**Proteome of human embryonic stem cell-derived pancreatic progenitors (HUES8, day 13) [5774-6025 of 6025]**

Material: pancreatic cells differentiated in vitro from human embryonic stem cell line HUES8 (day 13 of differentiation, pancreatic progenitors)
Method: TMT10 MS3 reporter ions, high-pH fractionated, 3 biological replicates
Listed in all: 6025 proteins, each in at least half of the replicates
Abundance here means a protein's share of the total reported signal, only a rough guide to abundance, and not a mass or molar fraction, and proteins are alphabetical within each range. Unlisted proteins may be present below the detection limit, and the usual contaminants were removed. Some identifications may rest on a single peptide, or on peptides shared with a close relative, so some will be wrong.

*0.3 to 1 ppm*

| gene name | protein id | name |
| --- | --- | --- |
| ABCC10 | Q5T3U5 | ATP-binding cassette sub-family C member 10 |
| ADCK1 | Q86TW2 | AarF domain-containing protein kinase 1 |
| AGGF1 | Q8N302 | Angiogenic factor with G patch and FHA domains 1 |
| ALG13 | Q9NP73 | UDP-N-acetylglucosamine transferase subunit ALG13 |
| ALKBH7 | Q9BT30 | Alpha-ketoglutarate-dependent dioxygenase alkB homolog 7, mitochondrial |
| AMBRA1 | Q9C0C7 | Activating molecule in BECN1-regulated autophagy protein 1 |
| ANXA9 | O76027 | Annexin A9 |
| AP1S3 | Q96PC3 | AP-1 complex subunit sigma-3 |
| APBA3 | O96018 | Amyloid-beta A4 precursor protein-binding family A member 3 |
| APC | P25054 | Adenomatous polyposis coli protein |
| ARHGAP28 | Q9P2N2 | Rho GTPase-activating protein 28 |
| ARMC5 | Q96C12 | Armadillo repeat-containing protein 5 |
| ASXL2 | Q76L83 | Putative Polycomb group protein ASXL2 |
| ATAD3B | Q5T9A4 | ATPase family AAA domain-containing protein 3B |
| ATG2B | Q96BY7 | Autophagy-related protein 2 homolog B |
| ATG9A | Q7Z3C6 | Autophagy-related protein 9A |
| B9D1 | Q9UPM9 | B9 domain-containing protein 1 |
| BBS1 | Q8NFJ9 | BBSome complex member BBS1 |
| BDH1 | Q02338 | D-beta-hydroxybutyrate dehydrogenase, mitochondrial |
| BICC1 | Q9H694 | Protein bicaudal C homolog 1 |
| BLOC1S6 | Q9UL45 | Biogenesis of lysosome-related organelles complex 1 subunit 6 |
| BRWD3 | Q6RI45 | Bromodomain and WD repeat-containing protein 3 |
| BTN2A1 | Q7KYR7 | Butyrophilin subfamily 2 member A1 |
| C19orf66 | C19orf66 |  |
| C9orf72 | Q96LT7 | Guanine nucleotide exchange factor C9orf72 |
| CA3 | P07451 | Carbonic anhydrase 3 |
| CALML4 | Q96GE6 | Calmodulin-like protein 4 |
| CCDC174 | Q6PII3 | Coiled-coil domain-containing protein 174 |
| CCND2 | P30279 | G1/S-specific cyclin-D2 |
| CDK14 | O94921 | Cyclin-dependent kinase 14 |
| CEACAM7 | Q14002 | Cell adhesion molecule CEACAM7 |
| CEP135 | Q66GS9 | Centrosomal protein of 135 kDa |
| CHST12 | Q9NRB3 | Carbohydrate sulfotransferase 12 |
| CINP | Q9BW66 | Cyclin-dependent kinase 2-interacting protein |
| CLK3 | P49761 | Dual specificity protein kinase CLK3 |
| CLYBL | Q8N0X4 | Citramalyl-CoA lyase, mitochondrial |
| CNNM2 | Q9H8M5 | Metal transporter CNNM2 |
| CPNE2 | Q96FN4 | Copine-2 |
| CRTC3 | Q6UUV7 | CREB-regulated transcription coactivator 3 |
| CTIF | O43310 | CBP80/20-dependent translation initiation factor |
| CYP26A1 | O43174 | Cytochrome P450 26A1 |
| DGKQ | P52824 | Diacylglycerol kinase theta |
| DMXL2 | Q8TDJ6 | DmX-like protein 2 |
| DNM1 | Q05193 | Dynamin-1 |
| DUSP11 | O75319 | RNA/RNP complex-1-interacting phosphatase |
| E2F3 | O00716 | Transcription factor E2F3 |
| EFNB2 | P52799 | Ephrin-B2 |
| EHD3 | Q9NZN3 | EH domain-containing protein 3 |
| ETV6 | P41212 | Transcription factor ETV6 |
| F3 | P13726 | Tissue factor |
| FAM118A | Q9NWS6 | Protein FAM118A |
| FAM193B | Q96PV7 | Protein FAM193B |
| FAM64A | FAM64A |  |
| FAM84A | FAM84A |  |
| FBXL12 | Q9NXK8 | F-box/LRR-repeat protein 12 |
| FCHSD1 | Q86WN1 | F-BAR and double SH3 domains protein 1 |
| FERMT1 | Q9BQL6 | Fermitin family homolog 1 |
| FOXO1 | Q12778 | Forkhead box protein O1 |
| GAP43 | P17677 | Neuromodulin |
| GBA2 | Q9HCG7 | Non-lysosomal glucosylceramidase |
| GDAP2 | Q9NXN4 | Ganglioside-induced differentiation-associated protein 2 |
| GLB1L2 | Q8IW92 | Beta-galactosidase-1-like protein 2 |
| GLMP | Q8WWB7 | Glycosylated lysosomal membrane protein |
| GPN3 | Q9UHW5 | GPN-loop GTPase 3 |
| GSG2 | GSG2 |  |
| GTPBP3 | Q969Y2 | 5-taurinomethyluridine-[tRNA] synthase subunit GTPB3, mitochondrial |
| HACE1 | Q8IYU2 | E3 ubiquitin-protein ligase HACE1 |
| HLA-B | P01889 | HLA class I histocompatibility antigen, B alpha chain |
| HMOX1 | P09601 | Heme oxygenase 1 |
| IER3IP1 | Q9Y5U9 | Immediate early response 3-interacting protein 1 |
| IFIT5 | Q13325 | Interferon-induced protein with tetratricopeptide repeats 5 |
| IFT20 | Q8IY31 | Intraflagellar transport protein 20 homolog |
| IFT88 | Q13099 | Intraflagellar transport protein 88 homolog |
| KANSL2 | Q9H9L4 | KAT8 regulatory NSL complex subunit 2 |
| KATNAL1 | Q9BW62 | Katanin p60 ATPase-containing subunit A-like 1 |
| KPTN | Q9Y664 | KICSTOR complex protein kaptin |
| LAMA4 | Q16363 | Laminin subunit alpha-4 |
| LPCAT4 | Q643R3 | Lysophospholipid acyltransferase LPCAT4 |
| MAF1 | Q9H063 | Repressor of RNA polymerase III transcription MAF1 homolog |
| MARC2 | MARC2 |  |
| METTL18 | O95568 | Histidine protein methyltransferase 1 homolog |
| METTL7B | METTL7B |  |
| MFSD6 | Q6ZSS7 | Major facilitator superfamily domain-containing protein 6 |
| MIS18A | Q9NYP9 | Protein Mis18-alpha |
| MPC2 | O95563 | Mitochondrial pyruvate carrier 2 |
| MRM1 | Q6IN84 | rRNA methyltransferase 1, mitochondrial |
| MTM1 | Q13496 | Myotubularin |
| MTMR10 | Q9NXD2 | Myotubularin-related protein 10 |
| MYO19 | Q96H55 | Unconventional myosin-XIX |
| NCOA3 | Q9Y6Q9 | Nuclear receptor coactivator 3 |
| NEK1 | Q96PY6 | Serine/threonine-protein kinase Nek1 |
| NEURL4 | Q96JN8 | Neuralized-like protein 4 |
| NSMAF | Q92636 | Protein FAN |
| NXT2 | Q9NPJ8 | NTF2-related export protein 2 |
| PAG1 | Q9NWQ8 | Phosphoprotein associated with glycosphingolipid-enriched microdomains 1 |
| PAPOLG | Q9BWT3 | Poly(A) polymerase gamma |
| PARP14 | Q460N5 | Protein mono-ADP-ribosyltransferase PARP14 |
| PIK3CB | P42338 | Phosphatidylinositol 4,5-bisphosphate 3-kinase catalytic subunit beta isoform |
| PIP5K1C | O60331 | Phosphatidylinositol 4-phosphate 5-kinase type-1 gamma |
| PNPLA4 | P41247 | Patatin-like phospholipase domain-containing protein 4 |
| POC1B-GALNT4 | POC1B-GALNT4 |  |
| POLRMT | O00411 | DNA-directed RNA polymerase, mitochondrial |
| POMK | Q9H5K3 | Protein O-mannose kinase |
| PPCDC | Q96CD2 | Phosphopantothenoylcysteine decarboxylase |
| PREX1 | Q8TCU6 | Phosphatidylinositol 3,4,5-trisphosphate-dependent Rac exchanger 1 protein |
| PRKAR1B | P31321 | cAMP-dependent protein kinase type I-beta regulatory subunit |
| PTPMT1 | Q8WUK0 | Phosphatidylglycerophosphatase and protein-tyrosine phosphatase 1 |
| RAB17 | Q9H0T7 | Ras-related protein Rab-17 |
| RAB31 | Q13636 | Ras-related protein Rab-31 |
| RGP1 | Q92546 | RAB6A-GEF complex partner protein 2 |
| RNASEL | Q05823 | 2-5A-dependent ribonuclease |
| RNF170 | Q96K19 | E3 ubiquitin-protein ligase RNF170 |
| ROGDI | Q9GZN7 | Protein rogdi homolog |
| RPL22L1 | Q6P5R6 | Ribosomal protein eL22-like |
| RPP21 | Q9H633 | Ribonuclease P protein subunit p21 |
| RPS6KA4 | O75676 | Ribosomal protein S6 kinase alpha-4 |
| RSPRY1 | Q96DX4 | RING finger and SPRY domain-containing protein 1 |
| SCD | O00767 | Stearoyl-CoA desaturase |
| SCRN3 | Q0VDG4 | Secernin-3 |
| SEC14L2 | O76054 | SEC14-like protein 2 |
| SHISA2 | Q6UWI4 | Protein shisa-2 homolog |
| SHPRH | Q149N8 | E3 ubiquitin-protein ligase SHPRH |
| SIGMAR1 | Q99720 | Sigma non-opioid intracellular receptor 1 |
| SIK2 | Q9H0K1 | Serine/threonine-protein kinase SIK2 |
| SLC18B1 | Q6NT16 | MFS-type transporter SLC18B1 |
| SLC1A1 | P43005 | Excitatory amino acid transporter 3 |
| SLFN13 | Q68D06 | Schlafen family member 13 |
| SNX25 | Q9H3E2 | Sorting nexin-25 |
| SP100 | P23497 | Nuclear autoantigen Sp-100 |
| SPG11 | Q96JI7 | Spatacsin |
| STYX | Q8WUJ0 | Serine/threonine/tyrosine-interacting protein |
| TAF13 | Q15543 | Transcription initiation factor TFIID subunit 13 |
| TBC1D25 | Q3MII6 | TBC1 domain family member 25 |
| TGFB1I1 | O43294 | Transforming growth factor beta-1-induced transcript 1 protein |
| TIMELESS | Q9UNS1 | Protein timeless homolog |
| TINAGL1 | Q9GZM7 | Tubulointerstitial nephritis antigen-like |
| TMEM131 | Q92545 | Transmembrane protein 131 |
| TMEM41A | Q96HV5 | Transmembrane protein 41A |
| TNFRSF21 | O75509 | Tumor necrosis factor receptor superfamily member 21 |
| TPGS1 | Q6ZTW0 | Tubulin polyglutamylase complex subunit 1 |
| TRIM65 | Q6PJ69 | E3 ubiquitin-protein ligase TRIM65 |
| TRUB2 | O95900 | Pseudouridylate synthase TRUB2, mitochondrial |
| TSPAN31 | Q12999 | Tetraspanin-31 |
| TSPYL1 | Q9H0U9 | Testis-specific Y-encoded-like protein 1 |
| TTC28 | Q96AY4 | Tetratricopeptide repeat protein 28 |
| TTC39A | Q5SRH9 | Tetratricopeptide repeat protein 39A |
| ULK1 | O75385 | Serine/threonine-protein kinase ULK1 |
| USE1 | Q9NZ43 | Vesicle transport protein USE1 |
| USP40 | Q9NVE5 | Ubiquitin carboxyl-terminal hydrolase 40 |
| USP42 | Q9H9J4 | Ubiquitin carboxyl-terminal hydrolase 42 |
| VANGL1 | Q8TAA9 | Vang-like protein 1 |
| VLDLR | P98155 | Very low-density lipoprotein receptor |
| VMP1 | Q96GC9 | Vacuole membrane protein 1 |
| WDR24 | Q96S15 | GATOR2 complex protein WDR24 |
| WDR35 | Q9P2L0 | WD repeat-containing protein 35 |
| WDR7 | Q9Y4E6 | WD repeat-containing protein 7 |
| WWC3 | Q9ULE0 | Protein WWC3 |
| YY1AP1 | Q9H869 | YY1-associated protein 1 |
| ZBTB7B | O15156 | Zinc finger and BTB domain-containing protein 7B |
| ZDHHC17 | Q8IUH5 | Palmitoyltransferase ZDHHC17 |
| ZKSCAN1 | P17029 | Zinc finger protein with KRAB and SCAN domains 1 |
| ZNF131 | P52739 | Zinc finger protein 131 |
| ZNF414 | Q96IQ9 | Zinc finger protein 414 |

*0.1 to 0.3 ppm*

| gene name | accession | name |
| --- | --- | --- |
| ABCD4 | O14678 | Lysosomal cobalamin transporter ABCD4 |
| ACE2 | Q9BYF1 | Angiotensin-converting enzyme 2 |
| AKAP11 | Q9UKA4 | A-kinase anchor protein 11 |
| ARRDC1 | Q8N5I2 | Arrestin domain-containing protein 1 |
| ASB6 | Q9NWX5 | Ankyrin repeat and SOCS box protein 6 |
| C7orf43 | C7orf43 |  |
| CAND2 | O75155 | Cullin-associated NEDD8-dissociated protein 2 |
| CDK18 | Q07002 | Cyclin-dependent kinase 18 |
| COLEC12 | Q5KU26 | Collectin-12 |
| CP | P00450 | Ceruloplasmin |
| CPNE8 | Q86YQ8 | Copine-8 |
| CUEDC1 | Q9NWM3 | CUE domain-containing protein 1 |
| CYLD | Q9NQC7 | Ubiquitin carboxyl-terminal hydrolase CYLD |
| DALRD3 | Q5D0E6 | DALR anticodon-binding domain-containing protein 3 |
| DOPEY1 | DOPEY1 |  |
| DTWD2 | Q8NBA8 | tRNA-uridine aminocarboxypropyltransferase 2 |
| ENTPD4 | Q9Y227 | Ectonucleoside triphosphate diphosphohydrolase 4 |
| FAM89A | Q96GI7 | Protein FAM89A |
| FBP1 | P09467 | Fructose-1,6-bisphosphatase 1 |
| FEM1A | Q9BSK4 | Protein fem-1 homolog A |
| FUOM | A2VDF0 | Fucose mutarotase |
| GABARAPL1 | Q9H0R8 | Gamma-aminobutyric acid receptor-associated protein-like 1 |
| GAREM | GAREM |  |
| GMIP | Q9P107 | GEM-interacting protein |
| GRB14 | Q14449 | Growth factor receptor-bound protein 14 |
| HERC5 | Q9UII4 | E3 ISG15--protein ligase HERC5 |
| HIGD1A | Q9Y241 | HIG1 domain family member 1A, mitochondrial |
| HIGD2A | Q9BW72 | HIG1 domain family member 2A, mitochondrial |
| HRC | P23327 | Sarcoplasmic reticulum histidine-rich calcium-binding protein |
| ICE1 | Q9Y2F5 | Little elongation complex subunit 1 |
| IMMP2L | Q96T52 | Mitochondrial inner membrane protease subunit 2 |
| INO80 | Q9ULG1 | Chromatin-remodeling ATPase INO80 |
| JARID2 | Q92833 | Protein Jumonji |
| JMJD4 | Q9H9V9 | 2-oxoglutarate and iron-dependent oxygenase JMJD4 |
| KBTBD2 | Q8IY47 | Kelch repeat and BTB domain-containing protein 2 |
| KLHDC8B | Q8IXV7 | Kelch domain-containing protein 8B |
| LGR4 | Q9BXB1 | Leucine-rich repeat-containing G-protein coupled receptor 4 |
| LIMK2 | P53671 | LIM domain kinase 2 |
| MGLL | Q99685 | Monoglyceride lipase |
| MOSPD2 | Q8NHP6 | Motile sperm domain-containing protein 2 |
| MTRF1L | Q9UGC7 | Peptide chain release factor 1-like, mitochondrial |
| MTSS1L | MTSS1L |  |
| NAT1 | P18440 | Arylamine N-acetyltransferase 1 |
| NCCRP1 | Q6ZVX7 | F-box only protein 50 |
| NCKAP5L | Q9HCH0 | Nck-associated protein 5-like |
| OAS1 | P00973 | 2'-5'-oligoadenylate synthase 1 |
| OGFOD2 | Q6N063 | 2-oxoglutarate and iron-dependent oxygenase domain-containing protein 2 |
| ORAOV1 | ORAOV1 |  |
| OSBPL7 | Q9BZF2 | Oxysterol-binding protein-related protein 7 |
| PCGF5 | Q86SE9 | Polycomb group RING finger protein 5 |
| PIGN | O95427 | GPI ethanolamine phosphate transferase 1 |
| PIGQ | Q9BRB3 | Phosphatidylinositol N-acetylglucosaminyltransferase subunit Q |
| PIK3C2B | O00750 | Phosphatidylinositol 4-phosphate 3-kinase C2 domain-containing subunit beta |
| PLCE1 | Q9P212 | 1-phosphatidylinositol 4,5-bisphosphate phosphodiesterase epsilon-1 |
| PLEKHO2 | Q8TD55 | Pleckstrin homology domain-containing family O member 2 |
| PLTP | P55058 | Phospholipid transfer protein |
| POLG2 | Q9UHN1 | DNA polymerase subunit gamma-2 |
| PRMT7 | Q9NVM4 | Protein arginine N-methyltransferase 7 |
| PXK | Q7Z7A4 | PX domain-containing protein kinase-like protein |
| RAP1GAP | P47736 | Rap1 GTPase-activating protein 1 |
| RAP2A | P10114 | Ras-related protein Rap-2a |
| RFX3 | P48380 | Transcription factor RFX3 |
| RIC1 | Q4ADV7 | Guanine nucleotide exchange factor subunit RIC1 |
| ROBO1 | Q9Y6N7 | Roundabout homolog 1 |
| SENP2 | Q9HC62 | Sentrin-specific protease 2 |
| SERPINA3 | P01011 | Alpha-1-antichymotrypsin |
| SLC33A1 | O00400 | Acetyl-coenzyme A transporter 1 |
| SLC36A1 | Q7Z2H8 | Proton-coupled amino acid transporter 1 |
| SNX15 | Q9NRS6 | Sorting nexin-15 |
| SPA17 | Q15506 | Sperm surface protein Sp17 |
| SYDE1 | Q6ZW31 | Rho GTPase-activating protein SYDE1 |
| TINF2 | Q9BSI4 | TERF1-interacting nuclear factor 2 |
| TMEM167A | Q8TBQ9 | Protein kish-A |
| TNC | P24821 | Tenascin |
| TNFAIP2 | Q03169 | Tumor necrosis factor alpha-induced protein 2 |
| UGT8 | Q16880 | 2-hydroxyacylsphingosine 1-beta-galactosyltransferase |
| WDR25 | Q64LD2 | WD repeat-containing protein 25 |
| WTIP | A6NIX2 | Wilms tumor protein 1-interacting protein |
| ZBTB7A | O95365 | Zinc finger and BTB domain-containing protein 7A |
| ZER1 | Q7Z7L7 | Protein zer-1 homolog |

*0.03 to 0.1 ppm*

| gene name | protein id | name |
| --- | --- | --- |
| CDY1 | Q9Y6F8 | Testis-specific chromodomain protein Y 1 |
| CRY2 | Q49AN0 | Cryptochrome-2 |
| EHD2 | Q9NZN4 | EH domain-containing protein 2 |
| FLCN | Q8NFG4 | Folliculin |
| MAP3K2 | Q9Y2U5 | Mitogen-activated protein kinase kinase kinase 2 |
| MPP2 | Q14168 | MAGUK p55 subfamily member 2 |
| SETD9 | Q8NE22 | SET domain-containing protein 9 |
| TOR4A | Q9NXH8 | Torsin-4A |

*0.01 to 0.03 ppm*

| gene name | accession | protein name |
| --- | --- | --- |
| PIPOX | Q9P0Z9 | Peroxisomal sarcosine oxidase |